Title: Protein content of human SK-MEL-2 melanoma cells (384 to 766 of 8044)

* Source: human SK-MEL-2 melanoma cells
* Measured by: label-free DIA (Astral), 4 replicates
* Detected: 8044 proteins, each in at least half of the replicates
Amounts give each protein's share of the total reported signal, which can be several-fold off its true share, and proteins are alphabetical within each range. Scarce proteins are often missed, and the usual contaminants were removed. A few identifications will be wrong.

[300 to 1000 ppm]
AARS1 [P49588]; ABCE1 [P61221]; ACAT1 [P24752]; ACO2 [Q99798]; ACSL3 [O95573]; ACTR2 [P61160]; ACTR3 [P61158]; AHCYL1/AHCYL2 [O43865]; AHNAK [Q09666].
AKR1A1 [P14550]; AKR1B1 [P15121]; ANP32A [P39687]; APMAP [Q9HDC9]; ARHGAP1 [Q07960]; ARPC2 [O15144]; ARPC4 [P59998]; ARPC5 [O15511]; ASAH1 [Q13510].
ATP1B3 [P54709]; ATP5F1C [P36542]; ATP5F1D [P30049]; ATP5F1E/ATP5F1EP2 [P56381]; ATP5PB [P24539]; ATP5PO [P48047]; ATP6V1A [P38606]; ATP6V1B2 [P21281]; BOLA2 [Q9H3K6].
BSG [P35613]; BTF3 [P20290]; BZW1 [Q7L1Q6]; CALD1 [Q05682]; CAPRIN1 [Q14444]; CARHSP1 [Q9Y2V2]; CARM1 [Q86X55]; CAT [P04040]; CCNB1 [P14635].
CDK1 [P06493]; CHMP1B [Q7LBR1]; COTL1 [Q14019]; COX6C [P09669]; CSDE1 [O75534]; CTSB [P07858]; CYB5R3 [P00387]; CYCS [P99999]; DDOST [P39656].
DDX17 [Q92841]; DDX39A [O00148]; DDX3X/DDX3Y [O00571]; DLD [P09622]; DLST [P36957]; DNAJA2 [O60884]; DNAJC8 [O75937]; DPYSL2 [Q16555]; DYNC1H1 [Q14204].
DYNLL2/DYNLL1 [Q96FJ2]; EBP [Q15125]; ECHS1 [P30084]; EDF1 [O60869]; EIF1AY/EIF1AX [O14602]; EIF2S3/EIF2S3B [P41091]; EIF3B [P55884]; EIF3C/EIF3CL [Q99613]; EIF3D [O15371].
EIF3E [P60228]; EIF3F [O00303]; EIF3L [Q9Y262]; EIF4A3 [P38919]; EIF4B [P23588]; EIF4G1 [Q04637]; EIF4H [Q15056]; EPRS1 [P07814]; ERP29 [P30040].
ETFA [P13804]; ETFB [P38117]; FBLL1 [A6NHQ2]; FH [P07954]; FKBP3 [Q00688]; FKBP4 [Q02790]; FLNB [O75369]; FUBP1 [Q96AE4]; G3BP2 [Q9UN86].
G6PD [P11413]; GANAB [Q14697]; GART [P22102]; GCN1 [Q92616]; GLO1 [Q04760]; GLRX3 [O76003]; GLUD1 [P00367]; GMPS [P49915]; GNPDA1 [P46926].
GSS [P48637]; HADHA [P40939]; HEXB [P07686]; HMGN1 [P05114]; HNRNPA0 [Q13151]; HNRNPH1 [P31943]; HNRNPH3 [P31942]; HNRNPR [O43390]; HPRT1 [P00492].
HSPA2 [P54652]; HSPH1 [Q92598]; IARS1 [P41252]; IMMT [Q16891]; IPO7 [O95373]; ITGB5 [P18084]; KHDRBS1 [Q07666]; KHSRP [Q92945]; LAMP1 [P11279].
LAP3 [P28838]; LMNB2 [Q03252]; LONP1 [P36776]; LRPPRC [P42704]; LRRC47 [Q8N1G4]; LTA4H [P09960]; MAT2A [P31153]; MATR3 [P43243]; MCM4 [P33991].
MRPL39 [Q9NYK5]; MTCH2 [Q9Y6C9]; MYDGF [Q969H8]; MYH10 [P35580]; MYL12B/MYL12A [O14950]; MYL6 [P60660]; NANS [Q9NR45]; NAP1L4 [Q99733]; NOP56 [O00567].
NPC2 [P61916]; NRAS/KRAS/HRAS [P01111]; NUCKS1 [Q9H1E3]; NUDT21 [O43809]; OLA1 [Q9NTK5]; PABPC1L/PABPC1/PABPC5 [Q4VXU2]; PDIA4 [P13667]; PFKP [Q01813]; PHF5A [Q7RTV0].
PHGDH [O43175]; PIR [O00625]; PLCG1 [P19174]; POLD1 [P28340]; PPA1 [Q15181]; PPM1G [O15355]; PPP2CA/PPP2CB [P67775]; PPP5C [P53041]; PRDX4 [Q13162].
PRKACB/PRKACA [P22694]; PRKDC [P78527]; PRPF19 [Q9UMS4]; PSAP [P07602]; PSMA4 [P25789]; PSMA7 [O14818]; PSMB3 [P49720]; PSMB6 [P28072]; PSMC1 [P62191].
PSMC4 [P43686]; PSMC5 [P62195]; PSMC6 [P62333]; PSMD1 [Q99460]; PSMD11 [O00231]; PSME1 [Q06323]; PSME2 [Q9UL46]; PTGES3 [Q15185]; QARS1 [P47897].
QDPR [P09417]; RAB14 [P61106]; RAB1A [P62820]; RAB5C [P51148]; RAD23B [P54727]; RBM14 [Q96PK6]; RBMX/RBMXL1 [P38159]; RCC1 [P18754]; RCC2 [Q9P258].
REEP5 [Q00765]; RPF2 [Q9H7B2]; RPL10 [P27635]; RPL27A [P46776]; RPL37 [P61927]; RPL38 [P63173]; RPN2 [P04844]; RPS27L [Q71UM5]; RRP12 [Q5JTH9].
RTN3 [O95197]; RUVBL1 [Q9Y265]; RUVBL2 [Q9Y230]; S100A13 [Q99584]; SARS1 [P49591]; SEPTIN2 [Q15019]; SEPTIN7 [Q16181]; SEPTIN9 [Q9UHD8]; SF3B1 [O75533].
SH3BGRL3 [Q9H299]; SLC25A6 [P12236]; SLIRP [Q9GZT3]; SMS [P52788]; SNRPA [P09012]; SNRPB2 [P08579]; SNU13 [P55769]; SPTAN1 [Q13813]; SPTBN1 [Q01082].
SQSTM1 [Q13501]; SRM [P19623]; SRP9 [P49458]; SRPRA [P08240]; SRSF6 [Q13247]; SSB [P05455]; SUB1 [P53999]; SUPT16H [Q9Y5B9]; TAF15 [Q92804].
TBRG4 [Q969Z0]; TCOF1 [Q13428]; TECR [Q9NZ01]; TFG [Q92734]; TICAM2/TMED7 [Q86XR7]; TLN1 [Q9Y490]; TMED10 [P49755]; TMED2 [Q15363]; TMEM109 [Q9BVC6].
TMX1 [Q9H3N1]; TOMM70 [O94826]; TPD52L2 [O43399]; TPM1 [P09493]; TRAP1 [Q12931]; TXNDC5 [Q8NBS9]; U2AF1 [Q01081]; U2AF2 [P26368]; UBE2M [P61081].
UBL5 [Q9BZL1]; UGDH [O60701]; UQCRC1 [P31930]; UQCRC2 [P22695]; USP5 [P45974]; VAPA [Q9P0L0]; VAPB [O95292]; VARS1 [P26640]; VAT1 [Q99536].
WARS1 [P23381]; WDR11 [Q9BZH6]; XPO1 [O14980].

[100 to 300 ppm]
ABHD14B [Q96IU4]; ADH5 [P11766]; AIFM1 [O95831]; AIMP2 [Q13155]; AK2 [P54819]; ALDH9A1 [P49189]; AP2M1 [Q96CW1]; APEH [P13798]; ARCN1 [P48444]; ARL6IP1 [Q15041]; ARL6IP5 [O75915]; ATP1A2 [P50993]; ATP2A2 [P16615]; ATP5MF [P56134]; ATP5MG [O75964]; B2M [P61769]; BPNT1 [O95861]; BUB3 [O43684]; CALM1/CALM2/CALM3 [P0DP23]; CAND1 [Q86VP6]; CAPZA2 [P47755]; CBR1 [P16152]; CCDC124 [Q96CT7]; CDC42 [P60953]; CDK2 [P24941]; CHMP5 [Q9NZZ3]; CNN3 [Q15417]; CNPY2 [Q9Y2B0].
COPA [P53621]; COPB2 [P35606]; CRACD [Q6ZU35]; DDX1 [Q92499]; DDX18 [Q9NVP1]; DDX39B [Q13838]; DEK [P35659]; DNAJB1 [P25685]; DNPH1 [O43598]; DOCK10 [Q96BY6]; DTYMK [P23919]; DYNC1I2 [Q13409]; EFTUD2 [Q15029]; EIF3H [O15372]; EIF4E [P06730]; ELOC [Q15369]; ESD [P10768]; FAM50A [Q14320]; FARSB [Q9NSD9]; FDPS [P14324]; FKBP2 [P26885]; GNAI3 [P08754]; GOT1 [P17174]; GRHPR [Q9UBQ7]; GTPBP4 [Q9BZE4]; HADHB [P55084]; HDGF [P51858]; HSD17B10 [Q99714].
HSD17B4 [P51659]; ISYNA1 [Q9NPH2]; ITGB1 [P05556]; KPNA2 [P52292]; LARS1 [Q9P2J5]; LASP1 [Q14847]; LGALS3BP [Q08380]; LIMA1 [Q9UHB6]; LMAN1 [P49257]; M6PR [P20645]; MAGEC2 [Q9UBF1]; MARS1 [P56192]; MTAP [Q13126]; MYBBP1A [Q9BQG0]; NCKAP1 [Q9Y2A7]; NOP16 [Q9Y3C1]; NSUN5 [Q96P11]; PABPC4 [Q13310]; PCNP [Q8WW12]; PDAP1 [Q13442]; PDCD6IP [Q8WUM4]; PFN2 [P35080]; PGAM5 [Q96HS1]; PLIN3 [O60664]; PLOD3 [O60568]; PLS3 [P13797]; POLR3A [O14802]; PRMT1 [Q99873].
PRPF8 [Q6P2Q9]; PSMB4 [P28070]; PSMC2 [P35998]; PSMC3 [P17980]; PSMD13 [Q9UNM6]; PSMD14 [O00487]; PSMD6 [Q15008]; PSMD7 [P51665]; PSMD8 [P48556]; PTBP2 [Q9UKA9]; RAB2A [P61019]; RAB32 [Q13637]; RBM3 [P98179]; RBM8A [Q9Y5S9]; RCN1 [Q15293]; RHEB [Q15382]; RPA2 [P15927]; RPL37A [P61513]; SAE1 [Q9UBE0]; SAR1A [Q9NR31]; SARNP [P82979]; SBDS [Q9Y3A5]; SEC13 [P55735]; SEC63 [Q9UGP8]; SF3B2 [Q13435]; SF3B3 [Q15393]; SF3B6 [Q9Y3B4]; SLC16A1 [P53985].
SLC1A5 [Q15758]; SLC25A13 [Q9UJS0]; SLC25A24 [Q6NUK1]; SMAP [O00193]; SNCA [P37840]; SNRNP200 [O75643]; SNRNP70 [P08621]; SNRPA1 [P09661]; SNRPB/SNRPN [P14678]; SORD [Q00796]; SRPRB [Q9Y5M8]; SRSF10 [O75494]; SSR4 [P51571]; SSRP1 [Q08945]; STIP1 [P31948]; STOML3 [Q8TAV4]; SUCLG1 [P53597]; TBCA [O75347]; TFRC [P02786]; TMX3 [Q96JJ7]; TOMM34 [Q15785]; TOP1 [P11387]; TSN [Q15631]; TXNRD1 [Q16881]; UBE2I [P63279]; UBE2V1 [Q13404]; UGP2 [Q16851]; UPP1 [Q16831].
VCL [P18206]; VDAC3 [Q9Y277]; VPS29 [Q9UBQ0]; VPS35 [Q96QK1]; YARS1 [P54577]; YBX1 [P67809].